== ADP-ribosylation factor-like protein 1 (Arl1) in Mus musculus (entries 1 to 174 of 349) ==

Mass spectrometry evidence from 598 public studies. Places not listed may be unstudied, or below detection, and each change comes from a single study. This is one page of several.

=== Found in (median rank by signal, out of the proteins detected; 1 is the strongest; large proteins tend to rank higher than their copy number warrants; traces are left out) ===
large intestine — #310 of 7300 (1 study)
nucleus pulposus — #390 of 4300 (1 study)
cancer-associated fibroblasts — #540 of 5500 (1 study)
germinal vesicle oocytes — #450 of 3800 (2 studies, 280 to 620)
mini-oocytes — #620 of 6000 (1 study)
hepatoma cells — #760 of 8600 (1 study)
IMG microglial cells — #820 of 7700 (2 studies, 680 to 950)
granulosa cells — #540 of 3200 (1 study)
gonadal adipose tissue — #760 of 6400 (1 study)
cultured microglia — #880 of 7000 (1 study)
alveolar macrophages — #680 of 4000 (1 study)
primary neurons — #1000 of 9200 (1 study)
neuroblastoma tumor — #990 of 8200 (2 studies, 940 to 1000)
MIN6 cells — #870 of 5600 (2 studies, 830 to 900)
pancreas — #980 of 7000 (3 studies, 900 to 1200)
proximal colon — #920 of 5900 (1 study)
MII oocytes — #870 of 5200 (3 studies, 810 to 3400)
hematopoietic progenitor cells — #980 of 6600 (1 study)
small intestine — #930 of 6000 (2 studies, 490 to 1400)
pancreatic cancer cells — #1000 of 7100 (1 study)
Hepa 1-6 cells — #980 of 6100 (2 studies, 800 to 1200)
distal colon — #960 of 6000 (1 study)
adipose tissue — #1000 of 6500 (1 study)
calvarial osteoblasts — #890 of 4800 (1 study)
Paneth cells — #870 of 4600 (1 study)
spinal cord macrophages — #1200 of 8400 (1 study)
lacrimal gland — #510 of 1500 (1 study)
Paneth cells (Mus musculus with Salmonella enterica) — #910 of 4600 (1 study)
intestinal villus — #430 of 1000 (1 study)
sublingual gland — #850 of 3900 (1 study)
colon — #790 of 3300 (10 studies, middle half 720 to 1000)
small cell lung cancer cells — #1000 of 5700 (1 study)
lymph node fibroblastic reticular cells — #740 of 2800 (1 study)
pericytes — #1000 of 5000 (1 study)
metaphase II oocytes — #600 of 1600 (1 study)
oocytes — #890 of 3600 (4 studies, 450 to 1300)
intestinal crypt (Paneth cell-enriched) — #470 of 1000 (1 study)
full-grown oocytes — #930 of 3800 (2 studies, 550 to 1300)
intestinal epithelial cells — #1300 of 7300 (1 study)
bone marrow-derived macrophages — #1200 of 6100 (9 studies, middle half 1100 to 2300)
submandibular gland — #980 of 3900 (1 study)
oocytes and preimplantation embryos — #810 of 2600 (1 study)
bone marrow — #1400 of 7600 (2 studies, 620 to 2200)
visceral adipose tissue — #1300 of 6300 (2 studies, 1100 to 1400)
peritoneal macrophages — #1400 of 6800 (1 study)
embryonic fibroblasts — #1300 of 6400 (23 studies, middle half 1100 to 1900)
lung fibroblasts — #1400 of 7100 (1 study)
stomach — #1500 of 7700 (3 studies, 370 to 1900)
mammary tumor cells — #880 of 2800 (2 studies, 670 to 1100)
midbrain — #1200 of 5100 (1 study)
pancreatic islets — #1300 of 5700 (6 studies, 660 to 2400)
saliva — #900 of 2700 (1 study)
iKras PDAC cells — #1200 of 5100 (1 study)
Hoxb8-derived neutrophils — #1100 of 3900 (1 study)
fetal liver HSPCs — #1100 of 3800 (1 study)
thoracic aorta — #1600 of 7900 (1 study)
orthotopic ovarian tumor — #540 of 930 (1 study)
forepaw — #1000 of 3500 (1 study)
natural killer cells — #1200 of 4600 (2 studies, 580 to 1800)
2-cell embryo — #790 of 1800 (2 studies, 540 to 1000)
dorsal root ganglion — #1600 of 7900 (3 studies, 980 to 1800)
C2C12 myotubes — #1100 of 3700 (4 studies, 460 to 1800)
subcutaneous adipose tissue — #1700 of 8700 (1 study)
bEnd.3 cells — #1400 of 5300 (2 studies, 1100 to 1700)
ileum — #1200 of 3800 (2 studies, 960 to 1400)
thymus — #1700 of 7900 (2 studies, 1600 to 1800)
splenic red pulp macrophages — #1500 of 6400 (1 study)
intestinal smooth muscle — #600 of 960 (1 study)
inhibitory forebrain neurons — #1200 of 3800 (1 study)
spinal cord neural stem cells — #1400 of 5400 (1 study)
skin fibroblasts — #1400 of 5400 (1 study)
pancreatic epithelial cells — #1500 of 5400 (1 study)
bone marrow neutrophils — #1300 of 4100 (2 studies, 870 to 1700)
circle of Willis — #1300 of 4000 (1 study)
liver-recruited macrophages — #1400 of 4600 (1 study)
nucleus accumbens — #1500 of 5400 (1 study)
microglia — #1500 of 5600 (10 studies, middle half 1200 to 2000)
cardiac outflow tract — #1600 of 6200 (1 study)
glomeruli — #2000 of 9700 (1 study)
lung adenocarcinoma cells — #1500 of 5500 (1 study)
retina — #1400 of 4500 (9 studies, middle half 1200 to 1700)
activated B cells — #1800 of 7800 (2 studies, 1600 to 2000)
BV-2 cells — #1600 of 6000 (5 studies, 1100 to 2400)
frontal cortex — #1300 of 4000 (2 studies, 830 to 1800)
hepatocytes — #1500 of 4900 (4 studies, 530 to 2500)
spleen — #1700 of 6600 (11 studies, middle half 1500 to 2900)
tenocytes — #1600 of 6200 (1 study)
NCU10K cells — #1300 of 3600 (1 study)
skin — #1600 of 5500 (2 studies, 1200 to 2000)
Hoxb8-derived macrophages — #1400 of 4300 (1 study)
intestine — #1900 of 7600 (3 studies, 880 to 3400)
activated T cells — #1000 of 2300 (1 study)
kidney — #1500 of 5100 (23 studies, middle half 1200 to 2100)
prostate — #1200 of 3100 (2 studies, 1000 to 1400)
round spermatids — #1700 of 6100 (2 studies, 1200 to 2100)
gastric epithelial cells — #1400 of 4400 (1 study)
immortalized macrophages — #1500 of 4900 (1 study)
tibialis anterior muscle — #1200 of 3000 (1 study)
bone marrow-derived macrophages (Mus musculus with Mycobacterium avium) — #1000 of 2100 (1 study)
1-cell embryo — #980 of 2000 (2 studies, 640 to 1300)
B16-F10 cells — #1900 of 7400 (1 study)
tail tendon — #1100 of 2300 (1 study)
testis — #1700 of 5500 (8 studies, middle half 1200 to 2500)
NIH-3T3 cells — #1600 of 4900 (5 studies, 690 to 2100)
4-cell embryo — #1000 of 2000 (3 studies, 640 to 3400)
lung — #1700 of 5800 (15 studies, middle half 1200 to 2100)
C2C12 cells — #1800 of 6100 (2 studies, 1100 to 2400)
Ba/F3 cells — #1600 of 4900 (3 studies, 1600 to 2600)
intestinal organoids — #1700 of 5300 (2 studies, 1400 to 2000)
ovary — #1900 of 6900 (2 studies, 1300 to 2600)
GT1-7 cells — #1400 of 3700 (1 study)
cerebellum — #1900 of 6300 (6 studies, 1300 to 4000)
spinal cord stem cell cultures — #1700 of 4900 (1 study)
naive CD8+ T cells — #1500 of 4300 (1 study)
liver — #1700 of 5100 (76 studies, middle half 1200 to 2100)
brain endothelial cells — #1700 of 4900 (4 studies, 750 to 2200)
MutuDC cells — #1900 of 6400 (1 study)
brainstem — #1700 of 5000 (2 studies, 1400 to 1900)
AML12 cells — #1500 of 4100 (3 studies, 980 to 2100)
cortex — #1800 of 5400 (2 studies, 1400 to 2100)
cecum — #1600 of 4200 (1 study)
Pfa1 cells — #1500 of 4100 (1 study)
muscle stem cells — #1900 of 5900 (2 studies, 1800 to 1900)
lung neutrophils — #1600 of 4200 (1 study)
lens — #1400 of 3100 (2 studies, 1200 to 1600)
corpus callosum — #1800 of 5100 (2 studies, 1700 to 1800)
colon epithelial cells — #1700 of 4700 (5 studies, 750 to 2500)
neural stem cells — #1600 of 4000 (3 studies, 1000 to 1800)
embryonic cerebral cortex — #1900 of 6200 (2 studies, 1700 to 2100)
lineage-negative bone marrow cells — #1600 of 4000 (1 study)
small intestine epithelium — #1600 of 4200 (2 studies, 1500 to 1700)
Th17 cells — #1400 of 3100 (1 study)
γδT17 cells — #1900 of 6100 (1 study)
quadriceps muscle — #1700 of 4700 (2 studies, 1300 to 2100)
cardiomyocytes — #1100 of 1800 (3 studies, 850 to 3300)
8-cell embryo — #1100 of 1900 (2 studies, 730 to 1500)
CLU177 cells — #1600 of 4100 (1 study)
bone marrow-derived dendritic cells — #1400 of 3200 (1 study)
jejunum — #1900 of 5400 (3 studies, 690 to 2100)
Neuro-2a cells — #2200 of 7200 (2 studies, 880 to 3500)
3T3-L1 adipocytes — #1400 of 3000 (1 study)
spleen B cells — #2000 of 5900 (2 studies, 1800 to 2100)
lens fiber cells — #1200 of 2300 (1 study)
CD8+ T cells — #2100 of 6700 (12 studies, middle half 1800 to 2900)
hippocampal neurons — #2200 of 7300 (2 studies, 1100 to 3400)
superior mesenteric artery — #1300 of 2400 (1 study)
neural retina — #2100 of 6200 (2 studies, 1800 to 2400)
marginal zone B cells — #1800 of 4900 (1 study)
splenic marginal zone B cells — #1800 of 4900 (1 study)
fibroblasts — #2100 of 6400 (2 studies, 2000 to 2200)
liver endothelial cells — #1700 of 4100 (1 study)
mixed forebrain culture — #1500 of 3300 (1 study)
LM3 cells — #2000 of 5800 (1 study)
Y1 cells — #1600 of 3400 (1 study)
soleus muscle — #1800 of 4800 (5 studies, 1200 to 2000)
embryonic stem cells — #1900 of 5000 (17 studies, middle half 1300 to 2400)
morula — #1300 of 2400 (2 studies, 1100 to 1500)
activated splenocytes — #1900 of 5000 (1 study)
subcutaneous white adipose tissue — #2100 of 6100 (3 studies, 800 to 2100)
head — #2100 of 5800 (1 study)
pre-B cells — #1500 of 3000 (2 studies, 1400 to 1600)
aorta — #1800 of 4400 (3 studies, 1400 to 2400)
diaphragm — #2200 of 6100 (1 study)
CD4+ T cells — #2200 of 6100 (5 studies, 1500 to 3800)
hypothalamus — #2200 of 6200 (6 studies, 1400 to 2900)
RAW264.7 cells — #2000 of 5100 (4 studies, 530 to 3600)
sciatic nerve — #2100 of 5500 (6 studies, 660 to 4300)
T-cell blasts — #1800 of 4100 (1 study)
blastocyst — #1800 of 4200 (3 studies, 990 to 3800)
kidney (Mus musculus with Mouse kidney parvovirus) — #1300 of 2100 (1 study)
brown adipose tissue — #1900 of 4600 (9 studies, middle half 1600 to 2000)
brain — #2100 of 5500 (34 studies, middle half 1800 to 2700)
cytotoxic T cells — #2300 of 6600 (5 studies, 2000 to 2900)
cortical neurons — #2100 of 5500 (6 studies, 870 to 5600)